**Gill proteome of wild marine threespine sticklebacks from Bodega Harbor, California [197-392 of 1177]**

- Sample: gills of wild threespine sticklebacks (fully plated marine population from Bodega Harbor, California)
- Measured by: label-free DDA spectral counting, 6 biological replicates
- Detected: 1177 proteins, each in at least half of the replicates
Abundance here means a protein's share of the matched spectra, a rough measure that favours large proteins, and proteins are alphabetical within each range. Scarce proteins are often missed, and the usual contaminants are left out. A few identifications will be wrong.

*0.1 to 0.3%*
{"Id": "COX5B", "Name": "Cytochrome c oxidase subunit 5B"}
{"Id": "G3N5N8", "Name": "Coactosin-like protein"}
{"Id": "G3N738", "Name": "Peptidyl-prolyl cis-trans isomerase A, Cyclophilin A"}
{"Id": "G3N8T1", "Name": "Anterior gradient protein 2"}
{"Id": "G3NB34", "Name": "Small ribosomal subunit protein uS10"}
{"Id": "G3NBD5", "Name": "Adenylate kinase 2"}
{"Id": "G3NBQ0", "Name": "Lamin-B2"}
{"Id": "G3NCG1", "Name": "protein disulfide-isomerase"}
{"Id": "G3ND52", "Name": "Collagen, type V, alpha 2a"}
{"Id": "G3NEJ8", "Name": "40S ribosomal protein S5"}
{"Id": "G3NF26", "Name": "Collagen alpha-3 type VI chain"}
{"Id": "G3NGM5", "Name": "Apolipoprotein A-IV"}
{"Id": "G3NGS3", "Name": "Apolipoprotein C-I"}
{"Id": "G3NH29", "Name": "14-3-3 protein beta/alpha"}
{"Id": "G3NI35", "Name": "Antifreeze protein LS12 / Type 4 ice-structuring protein"}
{"Id": "G3NJN6", "Name": "Nidogen-1 / Entactin"}
{"Id": "G3NLI0", "Name": "Mannose-specific lectin"}
{"Id": "G3NMF5", "Name": "40S ribosomal protein S10"}
{"Id": "G3NPD3", "Name": "Plectin"}
{"Id": "G3NRZ0", "Name": "Collagen alpha-2 type VI chain"}
{"Id": "G3NT46", "Name": "Calponin 1"}
{"Id": "G3NUQ2", "Name": "Collagen alpha-1 type XII chain"}
{"Id": "G3NW14", "Name": "6-phosphogluconate dehydrogenase, decarboxylating"}
{"Id": "G3NYU5", "Name": "Kinectin 1 / Kinesin receptor"}
{"Id": "G3NZ68", "Name": "Ubiquitin-60S ribosomal protein L40"}
{"Id": "G3P005", "Name": "Ribosomal protein"}
{"Id": "G3P0X9", "Name": "Cytolysin / Perforin / Complement C9-like protein"}
{"Id": "G3P2D5", "Name": "14-3-3 protein beta/alpha"}
{"Id": "G3P2H2", "Name": "Calpastatin"}
{"Id": "G3P3J6", "Name": "Proliferation-associated protein 2G4"}
{"Id": "G3P455", "Name": "LIM and SH3 domain protein 1"}
{"Id": "G3P584", "Name": "Cytochrome b-c1 complex subunit 2"}
{"Id": "G3P5V0", "Name": "40S ribosomal protein S18"}
{"Id": "G3P6S6", "Name": "Heat shock 90 kDa protein beta-1 / GRP94 / Endoplasmin"}
{"Id": "G3P805", "Name": "Short chain dehydrogenase reductase"}
{"Id": "G3P8F3", "Name": "Cytochrome c oxidase subunit 6B"}
{"Id": "G3P8V3", "Name": "Electron transfer flavoprotein subunit alpha"}
{"Id": "G3P8Z9", "Name": "Tropomyosin alpha-1 chain"}
{"Id": "G3PBU7", "Name": "Fumarate hydratase, mitochondrial"}
{"Id": "G3PCV6", "Name": "Hibernation-specific plasma protein HP-55"}
{"Id": "G3PEH1", "Name": "Actin cross-linking protein alpha-actinin 1"}
{"Id": "G3PG75", "Name": "Flavin reductase NADPH / Biliverdin reductase beta"}
{"Id": "G3PHX0", "Name": "Decarboxylase (E1) component of branched-chain alpha-keto acid dehydrogenase complex"}
{"Id": "G3PIR2", "Name": "Proteasome subunit alpha type-7 / Macropain C6"}
{"Id": "G3PJH2", "Name": "Large ribosomal subunit protein uL22"}
{"Id": "G3PJZ8", "Name": "Coronin"}
{"Id": "G3PK17", "Name": "Antithrombin III"}
{"Id": "G3PM62", "Name": "40S ribosomal protein S11"}
{"Id": "G3PNE1", "Name": "Plasminogen activator inhibitor 1 RNA-binding protein"}
{"Id": "G3PP48", "Name": "Branched-chain-amino-acid aminotransferase"}
{"Id": "G3PP78", "Name": "T-complex protein 1 subunit beta"}
{"Id": "G3PQ66", "Name": "Tubulin alpha chain"}
{"Id": "G3PR19", "Name": "Cold-inducible RNA-binding protein A / Hyperosmotic glycine rich protein A"}
{"Id": "G3PRS4", "Name": "Polymerase I and transcript release factor / Cavin-1"}
{"Id": "G3PRY3", "Name": "Hydroxysteroid dehydrogenase-like protein 2"}
{"Id": "G3PTY7", "Name": "60S ribosomal protein L7A"}
{"Id": "G3PVS6", "Name": "Heterogeneous nuclear ribonucleoprotein A0"}
{"Id": "G3PWU7", "Name": "Collagen alpha-1 type XI chain"}
{"Id": "G3PY06", "Name": "Peptidyl-prolyl cis-trans isomerase FKBP1A"}
{"Id": "G3PYR1", "Name": "Transaldolase"}
{"Id": "G3Q0K3", "Name": "Elongation factor 1-gamma-A"}
{"Id": "G3Q1L3", "Name": "Fructose-bisphosphate aldolase B"}
{"Id": "G3Q486", "Name": "ATP synthase subunit d"}
{"Id": "G3Q4H1", "Name": "40S ribosomal protein S4"}
{"Id": "G3Q603", "Name": "Prostaglandin reductase 1"}
{"Id": "G3Q6S8", "Name": "Rab GDP dissociation inhibitor beta / GDP dissociation inhibitor 2"}
{"Id": "G3Q6U5", "Name": "Actin-capping protein CapG"}
{"Id": "G3QA16", "Name": "Heat shock protein beta-1"}
{"Id": "G3QBL0", "Name": "Serine/arginine-rich splicing factor 1"}
{"Id": "G3QCJ5", "Name": "Voltage-dependent anion-selective channel protein 1"}
{"Id": "G3QCM9", "Name": "Small ribosomal subunit protein uS11"}
{"Id": "GSTO1", "Name": "Glutathione S-transferase Omega-1"}

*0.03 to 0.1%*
{"Id": "G3N4Z0", "Description": "Aspartate aminotransferase, cytoplasmic"}
{"Id": "G3N5F0", "Description": "Ubiquitin-conjugating enzyme E2 L3"}
{"Id": "G3N7F6", "Description": "Far upstream element-binding protein 3"}
{"Id": "G3N7I7", "Description": "Malate dehydrogenase"}
{"Id": "G3N7Z3", "Description": "2-oxoglutarate dehydrogenase component E1"}
{"Id": "G3N832", "Description": "Succinate dehydrogenase [ubiquinone] iron-sulfur subunit, mitochondrial"}
{"Id": "G3N8J1", "Description": "Histone H4"}
{"Id": "G3N8S9", "Description": "Glutamate dehydrogenase"}
{"Id": "G3N8X9", "Description": "Actin, beta"}
{"Id": "G3N9T5", "Description": "Actin-related protein 3"}
{"Id": "G3NA57", "Description": "Proteasome activator complex subunit 2 / Proteasome activator 28 beta"}
{"Id": "G3NAW3", "Description": "Leukocyte elastase inhibitor"}
{"Id": "G3NBF7", "Description": "Splicing factor proline- and glutamine-rich"}
{"Id": "G3NBS9", "Description": "60S ribosomal protein L11"}
{"Id": "G3ND27", "Description": "Lipocalin-type prostaglandin D synthase"}
{"Id": "G3NEJ2", "Description": "LIM domain-binding protein 3"}
{"Id": "G3NF12", "Description": "Myosin 13 heavy chain"}
{"Id": "G3NFG6", "Description": "60S ribosomal protein L21"}
{"Id": "G3NGS6", "Description": "Fatty acid-binding protein 3"}
{"Id": "G3NGT2", "Description": "Multifunctional fusion protein"}
{"Id": "G3NGX5", "Description": "Catalase"}
{"Id": "G3NHX0", "Description": "14-3-3 protein beta/alpha"}
{"Id": "G3NIP1", "Description": "Pyruvate dehydrogenase E1 component subunit beta"}
{"Id": "G3NIT2", "Description": "Galectin-3"}
{"Id": "G3NJ27", "Description": "Asporin"}
{"Id": "G3NJ38", "Description": "Mimecan / Osteoglycin"}
{"Id": "G3NJT2", "Description": "rRNA 2'-O-methyltransferase fibrillarin"}
{"Id": "G3NJU3", "Description": "Myosin light chain 9"}
{"Id": "G3NKK3", "Description": "Collagen alpha-4 type IV chain"}
{"Id": "G3NMA2", "Description": "Inositol monophosphatase 1"}
{"Id": "G3NPV3", "Description": "Programmed cell death 6-interacting protein"}
{"Id": "G3NPZ4", "Description": "Fatty acid-binding protein 3"}
{"Id": "G3NQW1", "Description": "Plakophilin-3"}
{"Id": "G3NS16", "Description": "Kininogen / Bradykinin"}
{"Id": "G3NSC0", "Description": "peptidylprolyl isomerase"}
{"Id": "G3NT10", "Description": "Calcium-binding carrier protein SCaMC-1"}
{"Id": "G3NTN4", "Description": "KH domain-containing RNA-binding signal transduction-associated protein 1"}
{"Id": "G3NU46", "Description": "Small nuclear ribonucleoprotein Sm D2"}
{"Id": "G3NU54", "Description": "Vasodilator-stimulated phosphoprotein"}
{"Id": "G3NUK7", "Description": "Enoyl-CoA hydratase"}
{"Id": "G3NUM7", "Description": "40S ribosomal protein S25"}
{"Id": "G3NX96", "Description": "Coagulation factor XI"}
{"Id": "G3NXC0", "Description": "2-oxoglutarate dehydrogenase component E2"}
{"Id": "G3NXQ8", "Description": "ATP synthase subunit b"}
{"Id": "G3NXW0", "Description": "Hsc70-interacting protein"}
{"Id": "G3NZ10", "Description": "40S ribosomal protein S17"}
{"Id": "G3NZC9", "Description": "Septin-7"}
{"Id": "G3NZN4", "Description": "Myosin-binding protein C fast-type"}
{"Id": "G3NZU2", "Description": "Putative ATP-dependent RNA helicase an3"}
{"Id": "G3P015", "Description": "60S ribosomal protein L14"}
{"Id": "G3P038", "Description": "3-hydroxyisobutyrate dehydrogenase"}
{"Id": "G3P0K9", "Description": "Tubulin alpha chain"}
{"Id": "G3P0M6", "Description": "Eosinophil peroxidase"}
{"Id": "G3P1Z9", "Description": "Annexin A11"}
{"Id": "G3P2D0", "Description": "Glutaredoxin-1"}
{"Id": "G3P2T9", "Description": "Superoxide dismutase"}
{"Id": "G3P3A6", "Description": "Prohibitin"}
{"Id": "G3P4B9", "Description": "Heterogeneous nuclear ribonucleoprotein A1"}
{"Id": "G3P4W2", "Description": "Leucine-rich alpha-2-glycoprotein"}
{"Id": "G3P654", "Description": "Ubiquitin activating enzyme 1 UBA1"}
{"Id": "G3P6K2", "Description": "Ezrin"}
{"Id": "G3P7H4", "Description": "Leukocyte cell-derived chemotaxin 2"}
{"Id": "G3P7I0", "Description": "T-complex protein 1 subunit gamma"}
{"Id": "G3P7L3", "Description": "Glyceraldehyde-3-phosphate dehydrogenase 2"}
{"Id": "G3P7U2", "Description": "Tumor protein D54"}
{"Id": "G3P9D3", "Description": "Guanine deaminase"}
{"Id": "G3PCP4", "Description": "SAP domain-containing ribonucleoprotein"}
{"Id": "G3PD82", "Description": "Serine/arginine-rich splicing factor 6"}
{"Id": "G3PE15", "Description": "Protein S100-A11 / Calgizzarin"}
{"Id": "G3PGN5", "Description": "Fucolectin 1"}
{"Id": "G3PHS6", "Description": "Elongation factor Tu"}
{"Id": "G3PHT0", "Description": "Heterogeneous nuclear ribonucleoprotein U-like protein 1"}
{"Id": "G3PIA0", "Description": "Desmoplakin"}
{"Id": "G3PKE0", "Description": "Galectin"}
{"Id": "G3PLA9", "Description": "Hemoglobin subunit beta-2"}
{"Id": "G3PP79", "Description": "Cytochrome c oxidase subunit 5A, mitochondrial"}
{"Id": "G3PQA0", "Description": "Tropomodulin-3"}
{"Id": "G3PQX4", "Description": "60S ribosomal protein L31"}
{"Id": "G3PR69", "Description": "Nascent polypeptide-associated complex subunit alpha"}
{"Id": "G3PRS7", "Description": "Elongation factor 1-beta"}
{"Id": "G3PSC5", "Description": "40S ribosomal protein S15"}
{"Id": "G3PTJ2", "Description": "Complement C9"}
{"Id": "G3PTQ9", "Description": "Collagen alpha-1 type V chain"}
{"Id": "G3PUL8", "Description": "AAA+ ATPase domain-containing protein"}
{"Id": "G3PUM8", "Description": "Proteasome subunit beta type-1 / Macropain C5"}
{"Id": "G3PUU3", "Description": "Cathepsin B"}
{"Id": "G3PVW3", "Description": "Alcohol dehydrogenase 3"}
{"Id": "G3PVY2", "Description": "High mobility group protein B2"}
{"Id": "G3PW05", "Description": "Medium-chain specific acyl-CoA dehydrogenase"}
{"Id": "G3PXC5", "Description": "Fibrinogen gamma"}
{"Id": "G3PXD9", "Description": "PDZ and LIM domain protein 3"}
{"Id": "G3PYL5", "Description": "Elongation factor 1-delta"}
{"Id": "G3PZF2", "Description": "Myosin light chain 3"}
{"Id": "G3PZR4", "Description": "Annexin A3"}
{"Id": "G3Q010", "Description": "Glutathione reductase"}
{"Id": "G3Q083", "Description": "EH domain-containing protein 1"}
{"Id": "G3Q0S2", "Description": "Sorcin"}
{"Id": "G3Q0S4", "Description": "GTP-binding nuclear protein Ran"}
{"Id": "G3Q162", "Description": "Macrophage migration inhibitory factor / L-dopachrome isomerase"}
{"Id": "G3Q1N7", "Description": "Novel protein similar to matrix proteoglycan"}
{"Id": "G3Q236", "Description": "Heterogeneous nuclear ribonucleoprotein A/B"}
{"Id": "G3Q289", "Description": "Gelsolin"}
{"Id": "G3Q2F6", "Description": "Heat shock 70 kDa protein 4 / APG-2 / HSP110"}
{"Id": "G3Q4K5", "Description": "Caspase 3"}
{"Id": "G3Q4L7", "Description": "Collagen alpha-1 type IV chain"}
{"Id": "G3Q568", "Description": "Caldesmon 1"}
{"Id": "G3Q5E9", "Description": "Far upstream element-binding protein 2"}
{"Id": "G3Q659", "Description": "40S ribosomal protein S15A"}
{"Id": "G3Q6T4", "Description": "Sex steroid hormone-binding globulin / Androgen-binding protein"}
{"Id": "G3Q8L9", "Description": "T-complex protein 1 subunit eta"}
{"Id": "G3Q8Q9", "Description": "Myosin-binding protein C slow-type"}
{"Id": "G3Q8Z7", "Description": "Myotrophin"}
{"Id": "G3Q970", "Description": "Small ribosomal subunit protein uS9"}
{"Id": "G3Q9J4", "Description": "Inter-alpha-trypsin inhibitor heavy chain 2"}
{"Id": "G3QA72", "Description": "Stress-induced-phosphoprotein 1 / HSC70-HSP90-organizing protein HOP"}
{"Id": "G3QAG9", "Description": "Plastin-3"}
{"Id": "G3QB97", "Description": "High mobility group protein B1"}
{"Id": "G3QBK5", "Description": "T-complex protein 1 subunit theta"}
{"Id": "G3QC01", "Description": "Septin-8A"}
{"Id": "NDUFS1", "Description": "NADH-ubiquinone oxidoreductase 75 kDa subunit"}
{"Id": "NSFL1C", "Description": "NSFL1 cofactor p47 / UBX Domain-Containing Protein 2C"}
{"Id": "PNP", "Description": "Inosine phosphorylase / Purine nucleoside phosphorylase"}
{"Id": "RPS13", "Description": "40S ribosomal protein S13"}
{"Id": "SUCLG1", "Description": "Succinate--CoA ligase [ADP/GDP-forming] subunit alpha, mitochondrial"}